**Dynactin subunit 6 (DCTN6), Gallus gallus**

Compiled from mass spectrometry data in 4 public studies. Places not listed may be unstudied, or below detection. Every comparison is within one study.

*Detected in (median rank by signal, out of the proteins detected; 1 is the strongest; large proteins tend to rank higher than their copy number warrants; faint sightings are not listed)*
- brain; no. 2100 of 6300 (1 study)
- liver; no. 2300 of 5300 (1 study)
- chondrogenic micromass culture; no. 2900 of 5900 (1 study)
- DT40 cells; no. 4100 of 6100 (1 study)

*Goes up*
- day 15 vs day 1 of chondrogenic culture, in chondrogenic micromass cultures from chicken embryonic limb bud chondroprogenitor cells: 1.5-fold (n=3)